## Atp2c2 Calcium-transporting ATPase type 2C member 2 in Mus musculus

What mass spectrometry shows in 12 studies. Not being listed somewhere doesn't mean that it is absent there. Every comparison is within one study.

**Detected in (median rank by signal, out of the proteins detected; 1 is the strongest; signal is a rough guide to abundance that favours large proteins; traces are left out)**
colon epithelium (Mus musculus with Citrobacter rodentium)  no. 1900 of 6300 (1 study)
colon epithelial cells  no. 2000 of 6800 (3 studies, 1500 to 2300)
intestinal epithelial cells  no. 3000 of 7300 (1 study)
mini-oocytes  no. 3000 of 6000 (1 study)
colon  no. 3800 of 8800 (1 study)
distal colon  no. 3300 of 6000 (1 study)
full-grown oocytes  no. 2900 of 4200 (1 study)
proximal colon  no. 3700 of 5900 (1 study)
large intestine  no. 5000 of 7300 (1 study)

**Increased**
wild-type C. rodentium-attached cells (6 dpi) vs uninfected, in EpCAM+ colonic epithelial cells sorted from distal colon of C57BL/6 mice: 1.6-fold (n=3)
CRM12 C. rodentium-attached cells (6 dpi) vs uninfected, in EpCAM+ colonic epithelial cells sorted from distal colon of C57BL/6 mice: 1.5-fold (n=3)
postnatal day 5 vs day 2, in oocytes isolated from mouse ovaries: 4.9-fold (n=6)

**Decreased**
postnatal day 15 vs day 10, in oocytes isolated from mouse ovaries: 2.3-fold (n=6)
imiquimod with vehicle gel vs vehicle gel only, in back skin of adult mice: 1.5-fold (n=6)